== Pseudomonas aeruginosa pilM, Type IV pilus inner membrane component PilM [G3XD28] ==

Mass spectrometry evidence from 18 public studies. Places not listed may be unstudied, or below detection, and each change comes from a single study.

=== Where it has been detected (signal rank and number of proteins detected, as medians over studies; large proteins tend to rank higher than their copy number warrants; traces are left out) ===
* intracellular in epithelial cells (Pseudomonas aeruginosa with Homo sapiens) | #730 of 4200 (1 study)
* cultured cells (Pseudomonas aeruginosa with Pseudomonas phage phiKZ) | #730 of 3000 (2 studies, 600 to 860)
* cultured cells (Pseudomonas aeruginosa with Pseudomonas phage WCHPA-P1) | #820 of 3400 (1 study)
* cultured cells | #790 of 2800 (15 studies, middle half 610 to 920)

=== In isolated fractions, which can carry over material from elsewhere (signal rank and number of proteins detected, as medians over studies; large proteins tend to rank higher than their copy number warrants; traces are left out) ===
* cultured cells, membranes | #230 of 3600 (1 study)

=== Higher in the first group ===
* oxaborole-resistant mutant 10 vs wild type [Pseudomonas aeruginosa cultured in LB medium to early stationary phase]: 1.5x (n=4)
* oxaborole-resistant mutant 11 vs wild type [Pseudomonas aeruginosa cultured in LB medium to early stationary phase]: 1.5x (n=4)